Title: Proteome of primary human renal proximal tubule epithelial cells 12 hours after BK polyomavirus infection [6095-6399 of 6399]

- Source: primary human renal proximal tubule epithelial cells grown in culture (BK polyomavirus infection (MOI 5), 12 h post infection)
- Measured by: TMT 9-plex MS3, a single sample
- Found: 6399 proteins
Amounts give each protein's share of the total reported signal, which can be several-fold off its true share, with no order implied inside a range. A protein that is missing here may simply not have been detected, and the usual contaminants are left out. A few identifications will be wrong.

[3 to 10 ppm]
BRCA1-A complex subunit Abraxas 1 (ABRAXAS1) [Q6UWZ7]; Adrenocortical dysplasia protein homolog (ACD) [Q96AP0]; Hydroxyacid-oxoacid transhydrogenase, mitochondrial (ADHFE1) [Q8IWW8]; ATPase family gene 2 protein homolog B (AFG2B) [Q9BVQ7]; 1-acyl-sn-glycerol-3-phosphate acyltransferase gamma (AGPAT3) [Q9NRZ7]; Nucleic acid dioxygenase ALKBH1 (ALKBH1) [Q13686]; Protein angel homolog 2 (ANGEL2) [Q5VTE6]; AP-5 complex subunit zeta-1 (AP5Z1) [O43299]; AT-rich interactive domain-containing protein 5B (ARID5B) [Q14865]; ARL14 effector protein (ARL14EP) [Q8N8R7]; ADP-ribosylation factor-like protein 4C (ARL4C) [P56559]; Ankyrin repeat and SOCS box protein 13 (ASB13) [Q8WXK3]; Histone chaperone ASF1A (ASF1A) [Q9Y294]; Aurora kinase B (AURKB) [Q96GD4]; Beta-1,3-glucosyltransferase (B3GLCT) [Q6Y288]; Beta-1,4-galactosyltransferase 7 (B4GALT7) [Q9UBV7]; BAG family molecular chaperone regulator 4 (BAG4) [O95429]; Ubiquitin carboxyl-terminal hydrolase BAP1 (BAP1) [Q92560]; Bromodomain adjacent to zinc finger domain protein 2B (BAZ2B) [Q9UIF8]; Bcl-2-like protein 15 (BCL2L15) [Q5TBC7]; B-cell CLL/lymphoma 7 protein family member B (BCL7B) [Q9BQE9]; BET1 homolog (BET1) [O15155]; Basic helix-loop-helix ARNT-like protein 1 (BMAL1) [O00327]; Zinc finger protein basonuclin-1 (BNC1) [Q01954]; Integrator complex assembly factor BRAT1 (BRAT1) [Q6PJG6]; BTB/POZ domain-containing protein 8 (BTBD8) [Q5XKL5].
Protein CUSTOS (C12orf43) [F5H7W8]; UPF0690 protein C1orf52 (C1orf52) [Q8N6N3]; Phospholipid transfer protein C2CD2L (C2CD2L) [O14523]; Uncharacterized protein C6orf47 (C6orf47) [O95873]; Cell adhesion molecule 1 (CADM1) [Q9BY67]; Caspase-9 (CASP9) [F8VVS7]; Coiled-coil and C2 domain-containing protein 2A (CC2D2A) [Q9P2K1]; Coiled-coil domain-containing protein 115 (CCDC115) [F8WCZ3]; Coiled-coil domain-containing protein 117 (CCDC117) [Q8IWD4]; Coiled-coil domain-containing protein 167 (CCDC167) [Q9P0B6]; Coiled-coil domain-containing protein 80 (CCDC80) [Q76M96]; Cdc42 effector protein 1 (CDC42EP1) [Q00587]; Cyclin-dependent kinase 14 (CDK14) [O94921]; Cyclin-dependent kinase 9 (CDK9) [P50750]; Cyclin-dependent kinase inhibitor 1C (CDKN1C) [P49918]; Centrosomal protein 43 (CEP43) [O95684]; Cilia- and flagella-associated protein 410 (CFAP410) [O43822]; Cilia- and flagella-associated protein 97 (CFAP97) [Q9P2B7]; Complement factor H (CFH) [P08603]; Chromodomain-helicase-DNA-binding protein 9 (CHD9) [Q3L8U1]; Serine/threonine-protein kinase Chk2 (CHEK2) [O96017]; Claspin (CLSPN) [Q9HAW4]; CCR4-NOT transcription complex subunit 11 (CNOT11) [Q9UKZ1]; CCR4-NOT transcription complex subunit 7 (CNOT7) [Q9UIV1]; Collagen alpha-2(V) chain (COL5A2) [P05997]; Collagen alpha-1(VI) chain (COL6A1) [P12109].
COMM domain-containing protein 9 (COMMD9) [Q9P000]; Ceruloplasmin (CP) [P00450]; CUE domain-containing protein 1 (CUEDC1) [Q9NWM3]; Pre-mRNA-splicing factor CWC25 homolog (CWC25) [Q9NXE8]; Death domain-associated protein 6 (DAXX) [Q9UER7]; DAZ-associated protein 2 (DAZAP2) [Q15038]; Probable ATP-dependent RNA helicase DDX60-like (DDX60L) [Q5H9U9]; DENN domain-containing protein 1A (DENND1A) [Q8TEH3]; C-myc promoter-binding protein (DENND4A) [Q7Z401]; Microprocessor complex subunit DGCR8 (DGCR8) [Q8WYQ5]; Diacylglycerol kinase eta (DGKH) [Q86XP1]; Diacylglycerol kinase theta (DGKQ) [P52824]; Disco-interacting protein 2 homolog C (DIP2C) [Q9Y2E4]; Distal membrane-arm assembly complex protein 2 (DMAC2) [Q9NW81]; Protein kintoun (DNAAF2) [Q9NVR5]; DNA (cytosine-5)-methyltransferase 3A (DNMT3A) [Q9Y6K1]; Diphthine methyl ester synthase (DPH5) [Q9H2P9]; Segment polarity protein dishevelled homolog DVL-1 (DVL1) [O14640]; Transcription factor E2F5 (E2F5) [C9JYE9]; Vitamin K epoxide reductase domain-containing protein (E9PLN8); ELMO domain-containing protein 2 (ELMOD2) [Q8IZ81]; Endonuclease G, mitochondrial (ENDOG) [Q14249]; Enhancer of polycomb homolog 1 (EPC1) [Q9H2F5]; Receptor tyrosine-protein kinase erbB-2 (ERBB2) [P04626]; Ewing's tumor-associated antigen 1 (ETAA1) [Q9NY74]; Exocyst complex component 6 (EXOC6) [Q8TAG9].
Protein phosphatase EYA3 (EYA3) [Q99504]; Histone-lysine N-methyltransferase EZH1 (EZH1) [Q92800]; Protein FAM110C (FAM110C) [Q1W6H9]; Protein FAM185A (FAM185A) [Q8N0U4]; Protein FAM47A (FAM47A) [Q5JRC9]; F-box/LRR-repeat protein 3 (FBXL3) [Q9UKT7]; F-box/WD repeat-containing protein 11 (FBXW11) [Q9UKB1]; F-box/WD repeat-containing protein 9 (FBXW9) [Q5XUX1]; Folliculin-interacting protein 1 (FNIP1) [E9PCH4]; Folliculin-interacting protein 2 (FNIP2) [Q9P278]; Forkhead box protein C1 (FOXC1) [Q12948]; Forkhead box protein O1 (FOXO1) [Q12778]; Forkhead box protein P4 (FOXP4) [Q8IVH2]; Fizzy-related protein homolog (FZR1) [Q9UM11]; Gamma-glutamylaminecyclotransferase (GGACT) [Q9BVM4]; Glutathione hydrolase 7 (GGT7) [Q9UJ14]; DNA replication complex GINS protein PSF1 (GINS1) [Q14691]; PDZ domain-containing protein GIPC2 (GIPC2) [Q8TF65]; Glycogen synthase kinase-3 beta (GSK3B) [P49841]; Glutathione S-transferase A4 (GSTA4) [O15217]; Glutathione S-transferase theta-1 (GSTT1) [P30711]; General transcription factor 3C polypeptide 2 (GTF3C2) [Q8WUA4]; Histone H2A type 1 (H2AC11) [P0C0S8]; Histone deacetylase 8 (HDAC8) [Q9BY41]; Hypoxia-inducible factor 1-alpha (HIF1A) [Q16665]; HLA class I histocompatibility antigen, alpha chain E (HLA-E) [P13747].
Non-histone chromosomal protein HMG-17 (HMGN2) [P05204]; ICOS ligand (ICOSLG) [K4DIA0]; Probable gluconokinase (IDNK) [Q5T6J7]; Intraflagellar transport protein 56 (IFT56) [A0AVF1]; Inner centromere protein (INCENP) [Q9NQS7]; Insulin (INS) [P01308]; Interferon regulatory factor 5 (IRF5) [Q13568]; Insulin receptor substrate 1 (IRS1) [P35568]; Transcription factor Jun (JUN) [P05412]; Transcription factor JunB (JUNB) [P17275]; Transcription factor JunD (JUND) [P17535]; KAT8 regulatory NSL complex subunit 2 (KANSL2) [F8VX10]; Potassium channel subfamily K member 1 (KCNK1) [O00180]; Lysine-specific demethylase 5C (KDM5C) [P41229]; Kinesin-like protein KIF14 (KIF14) [Q15058]; Kelch-like protein 14 (KLHL14) [Q9P2G3]; Serine/threonine-protein kinase LATS1 (LATS1) [O95835]; LHFPL tetraspan subfamily member 2 protein (LHFPL2) [Q6ZUX7]; Volume-regulated anion channel subunit LRRC8E (LRRC8E) [Q6NSJ5]; Protein LSM12 (LSM12) [Q3MHD2]; Latent-transforming growth factor beta-binding protein 1 (LTBP1) [Q14766]; Dual specificity mitogen-activated protein kinase kinase 5 (MAP2K5) [Q13163]; Mitogen-activated protein kinase kinase kinase 21 (MAP3K21) [Q5TCX8]; MAP7 domain-containing protein 2 (MAP7D2) [Q96T17]; Mitogen-activated protein kinase 12 (MAPK12) [P53778]; Mucolipin-1 (MCOLN1) [Q9GZU1].
Sodium-dependent glucose transporter 1 (MFSD4B) [Q5TF39]; Major facilitator superfamily domain-containing protein 6 (MFSD6) [Q6ZSS7]; Molybdenum cofactor biosynthesis protein 1 (MOCS1) [Q9NZB8]; 39S ribosomal protein L42, mitochondrial (MRPL42) [S4R2Z7]; Small ribosomal subunit protein uS12m (MRPS12) [O15235]; Metallothionein-1H (MT1H) [P80294]; Metallothionein-1X (MT1X) [P80297]; Mitochondrial fission regulator 1-like (MTFR1L) [Q9H019]; Unconventional myosin-X (MYO10) [Q9HD67]; Unconventional myosin-VI (MYO6) [Q5JVM0]; Putative nascent polypeptide-associated complex subunit alpha-like protein (NACA4P) [Q9BZK3]; Glutamine-dependent NAD(+) synthetase (NADSYN1) [Q6IA69]; Condensin-2 complex subunit H2 (NCAPH2) [Q6IBW4]; Neuralized-like protein 4 (NEURL4) [Q96JN8]; Nuclear factor 1 B-type (NFIB) [O00712]; Nuclear transcription factor Y subunit alpha (NFYA) [P23511]; NLR family member X1 (NLRX1) [Q86UT6]; Nicotinamide riboside kinase 1 (NMRK1) [Q9NWW6]; Kinetochore-associated protein NSL1 homolog (NSL1) [Q96IY1]; Nucleoside diphosphate-linked moiety X motif 6 (NUDT6) [P53370]; 2'-5'-oligoadenylate synthase 1 (OAS1) [P00973]; OTU domain-containing protein 7B (OTUD7B) [Q6GQQ9]; PAN2-PAN3 deadenylation complex catalytic subunit PAN2 (PAN2) [Q504Q3]; Pre-B-cell leukemia transcription factor 2 (PBX2) [P40425]; mRNA (2'-O-methyladenosine-N(6)-)-methyltransferase (PCIF1) [Q9H4Z3]; Phosducin-like protein (PDCL) [Q13371].
Myomegalin (PDE4DIP) [Q5VU43]; PHD finger protein 10 (PHF10) [Q8WUB8]; PHD finger protein 19 (PHF19) [Q5T6S3]; PHD finger protein 20-like protein 1 (PHF20L1) [A8MW92]; Phytanoyl-CoA hydroxylase-interacting protein-like (PHYHIPL) [Q96FC7]; Type 2 phosphatidylinositol 4,5-bisphosphate 4-phosphatase (PIP4P2) [Q8N4L2]; Cytoplasmic phosphatidylinositol transfer protein 1 (PITPNC1) [Q9UKF7]; Membrane-associated phosphatidylinositol transfer protein 2 (PITPNM2) [Q9BZ72]; Phospholipase A and acyltransferase 3 (PLAAT3) [P53816]; Tissue-type plasminogen activator (PLAT) [P00750]; HCG2044777 (PMF1-BGLAP) [U3KQ54]; Putative postmeiotic segregation increased 2-like protein 11 (PMS2P11) [Q13670]; Paraneoplastic antigen Ma1 (PNMA1) [Q8ND90]; Paraneoplastic antigen-like protein 8A (PNMA8A) [Q86V59]; Patatin-like phospholipase domain-containing protein 4 (PNPLA4) [P41247]; DNA polymerase delta catalytic subunit (POLD1) [M0R2B7]; DNA polymerase kappa (POLK) [Q9UBT6]; Protein O-linked-mannose beta-1,2-N-acetylglucosaminyltransferase 1 (POMGNT1) [Q8WZA1]; Protein O-mannose kinase (POMK) [Q9H5K3]; POU domain, class 2, transcription factor 1 (POU2F1) [P14859]; Protein phosphatase 1 regulatory subunit 14B (PPP1R14B) [Q96C90]; Phosphatidylinositol 3,4,5-trisphosphate-dependent Rac exchanger 1 protein (PREX1) [Q8TCU6]; DNA primase large subunit (PRIM2) [P49643]; Proline dehydrogenase 1, mitochondrial (PRODH) [O43272]; Presenilin-1 (PSEN1) [P49768]; Proteasome assembly chaperone 1 (PSMG1) [O95456].
Polypyrimidine tract-binding protein 2 (PTBP2) [Q9UKA9]; Prothymosin alpha (PTMA) [H7C2N1]; Receptor-type tyrosine-protein phosphatase U (PTPRU) [Q92729]; Peroxisomal membrane protein 2 (PXMP2) [Q9NR77]; Rab9 effector protein with kelch motifs (RABEPK) [Q7Z6M1]; Rap1 GTPase-activating protein 2 (RAP1GAP2) [Q684P5]; Ras association domain-containing protein 3 (RASSF3) [Q86WH2]; RCC1 and BTB domain-containing protein 2 (RCBTB2) [B4DWG0]; MHC class II regulatory factor RFX1 (RFX1) [P22670]; Regulator of G-protein signaling 17 (RGS17) [Q9UGC6]; Ras and Rab interactor 3 (RIN3) [Q8TB24]; E3 ubiquitin-protein transferase RMND5A (RMND5A) [Q9H871]; E3 ubiquitin-protein ligase RNF126 (RNF126) [Q9BV68]; E3 ubiquitin-protein ligase RNF185 (RNF185) [Q96GF1]; RING finger and SPRY domain-containing protein 1 (RSPRY1) [Q96DX4]; Protein salvador homolog 1 (SAV1) [Q9H4B6]; Somatomedin-B and thrombospondin type-1 domain-containing protein (SBSPON) [Q8IVN8]; Secernin-3 (SCRN3) [Q0VDG4]; Syndecan-2 (SDC2) [P34741]; Syndecan-4 (SDC4) [P31431]; N-lysine methyltransferase SETD6 (SETD6) [Q8TBK2]; Shiftless antiviral inhibitor of ribosomal frameshifting protein (SHFL) [Q9NUL5]; Protein SHQ1 homolog (SHQ1) [Q6PI26]; Paired amphipathic helix protein Sin3b (SIN3B) [O75182]; SIN3-HDAC complex-associated factor (SINHCAF) [Q9NP50]; Src kinase-associated phosphoprotein 2 (SKAP2) [O75563].
Neutral amino acid transporter B(0) (SLC1A5) [Q15758]; Solute carrier family 2, facilitated glucose transporter member 6 (SLC2A6) [Q9UGQ3]; Proton-coupled zinc antiporter SLC30A5 (SLC30A5) [Q8TAD4]; Mothers against decapentaplegic homolog 1 (SMAD1) [Q15797]; Stromal membrane-associated protein 2 (SMAP2) [Q8WU79]; Sphingomyelin phosphodiesterase 2 (SMPD2) [O60906]; Clathrin coat assembly protein AP180 (SNAP91) [O60641]; Sperm surface protein Sp17 (SPA17) [Q15506]; Signal peptide peptidase-like 2A (SPPL2A) [Q8TCT8]; Protein sprouty homolog 1 (SPRY1) [O43609]; SPRY domain-containing protein 3 (SPRYD3) [F8VWW7]; Polyprenal reductase (SRD5A3) [Q9H8P0]; Translocon-associated protein subunit gamma (SSR3) [Q9UNL2]; Afadin- and alpha-actinin-binding protein (SSX2IP) [Q9Y2D8]; Metalloreductase STEAP2 (STEAP2) [Q8NFT2]; Stonin-2 (STON2) [Q8WXE9]; Syncoilin (SYNC) [Q9H7C4]; TGF-beta-activated kinase 1 and MAP3K7-binding protein 3 (TAB3) [Q8N5C8]; Transcriptional adapter 1 (TADA1) [Q96BN2]; Transcriptional adapter 3 (TADA3) [O75528]; TBC1 domain family member 8 (TBC1D8) [J3KQ40]; TATA box-binding protein-like 1 (TBPL1) [P62380]; Ribosome quality control complex subunit TCF25 (TCF25) [Q9BQ70]; TGF-beta receptor type-1 (TGFBR1) [P36897]; Homeobox protein TGIF1 (TGIF1) [Q15583]; Transducin-like enhancer protein 3 (TLE3) [H0YL70].
Delta(14)-sterol reductase TM7SF2 (TM7SF2) [O76062]; Translation machinery-associated protein 16 (TMA16) [H0Y9X1]; Transmembrane protein 237 (TMEM237) [Q96Q45]; Transmembrane and ubiquitin-like domain-containing protein 2 (TMUB2) [Q71RG4]; BTB/POZ domain-containing adapter for CUL3-mediated RhoA degradation protein 2 (TNFAIP1) [Q13829]; Tumor necrosis factor receptor superfamily member 10D (TNFRSF10D) [Q9UBN6]; Tumor necrosis factor receptor superfamily member 1A (TNFRSF1A) [P19438]; TraB domain-containing protein (TRABD) [J3KPT4]; tRNA (cytosine(38)-C(5))-methyltransferase (TRDMT1) [O14717]; tRNA (guanine(10)-N(2))-methyltransferase TRMT11 (TRMT11) [Q7Z4G4]; Short transient receptor potential channel 4-associated protein (TRPC4AP) [Q8TEL6]; TSC22 domain family protein 4 (TSC22D4) [Q9Y3Q8]; tRNA-splicing endonuclease subunit Sen54 (TSEN54) [Q7Z6J9]; Tetraspanin-9 (TSPAN9) [B5MD23]; Testis-specific Y-encoded-like protein 1 (TSPYL1) [Q9H0U9]; Tetratricopeptide repeat protein 33 (TTC33) [Q6PID6]; Dual specificity protein kinase TTK (TTK) [P33981]; Gamma-tubulin complex component 5 (TUBGCP5) [Q96RT8]; Ubiquitin-conjugating enzyme E2 A (UBE2A) [P49459]; Ubiquitin-conjugating enzyme E2 J1 (UBE2J1) [Q9Y385]; Ubiquitin-conjugating enzyme E2 K (UBE2K) [P61086]; Upstream-binding protein 1 (UBP1) [Q9NZI7]; Ubiquitin domain-containing protein 2 (UBTD2) [Q8WUN7]; UBX domain-containing protein 2A (UBXN2A) [P68543]; Serine/threonine-protein kinase ULK3 (ULK3) [Q6PHR2]; Ubiquitin carboxyl-terminal hydrolase 11 (USP11) [P51784].
Ubiquitin carboxyl-terminal hydrolase 13 (USP13) [Q92995]; Ubiquitin carboxyl-terminal hydrolase 46 (USP46) [P62068]; USP6 N-terminal-like protein (USP6NL) [Q92738]; WD repeat-containing protein 54 (WDR54) [Q9H977]; Zinc finger and BTB domain-containing protein 7A (ZBTB7A) [O95365]; Zinc finger C3H1 domain-containing protein (ZFC3H1) [O60293]; Zinc finger TRAF-type-containing protein 1 (ZFTRAF1) [P0DTL6]; Protrudin (ZFYVE27) [Q5T4F4]; Zinc finger protein 302 (ZNF302) [Q9NR11]; Zinc finger protein 428 (ZNF428) [M0QXZ5]; Zinc finger protein 618 (ZNF618) [Q5T7W0]; Zinc finger and SCAN domain-containing protein 18 (ZSCAN18) [Q8TBC5].

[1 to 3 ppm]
Rho GTPase-activating protein 10 (ARHGAP10) [A1A4S6]; ATPase family AAA domain-containing protein 2 (ATAD2) [Q6PL18]; Ataxin-7-like protein 3B (ATXN7L3B) [Q96GX2]; Synaptic plasticity regulator PANTS (C22orf39) [Q6P5X5]; Chloride intracellular channel protein 5 (CLIC5) [Q9NZA1]; DnaJ homolog subfamily B member 2 (DNAJB2) [P25686]; Enhancer of polycomb homolog 2 (EPC2) [Q52LR7]; Granule associated Rac and RHOG effector protein 1 (GARRE1) [O15063]; GTP cyclohydrolase 1 feedback regulatory protein (GCHFR) [P30047].
Glycerophosphodiester phosphodiesterase 1 (GDE1) [Q9NZC3]; Factor VII-activating protease (HABP2) [Q14520]; Hyaluronan and proteoglycan link protein 3 (HAPLN3) [H3BTH8]; Integrator complex subunit 10 (INTS10) [Q9NVR2]; Bifunctional arginine demethylase and lysyl-hydroxylase JMJD6 (JMJD6) [Q6NYC1]; Lysine-specific demethylase 2A (KDM2A) [Q9Y2K7]; Methyl-CpG-binding domain protein 4 (MBD4) [O95243]; Histone-lysine N-methyltransferase MECOM (MECOM) [Q03112]; M-phase-specific PLK1-interacting protein (MPLKIP) [Q8TAP9].
Nuclear factor 1 X-type (NFIX) [Q14938]; Peptidyl-prolyl cis-trans isomerase C (PPIC) [P45877]; RecQ-mediated genome instability protein 1 (RMI1) [Q9H9A7]; Semaphorin-6A (SEMA6A) [Q9H2E6]; Excitatory amino acid transporter 1 (SLC1A3) [P43003]; Transmembrane protein 222 (TMEM222) [Q9H0R3]; Tumor necrosis factor receptor superfamily member 14 (TNFRSF14) [Q92956]; Cellular tumor antigen p53 (TP53) [P04637]; tRNA:m(4)X modification enzyme TRM13 homolog (TRMT13) [Q9NUP7].
Testis-specific Y-encoded-like protein 5 (TSPYL5) [Q86VY4]; Protein unc-119 homolog A (UNC119) [Q13432]; Telomerase Cajal body protein 1 (WRAP53) [Q9BUR4]; Protein yippee-like 5 (YPEL5) [P62699]; Zinc finger E-box-binding homeobox 1 (ZEB1) [P37275]; Zinc finger protein 250 (ZNF250) [P15622].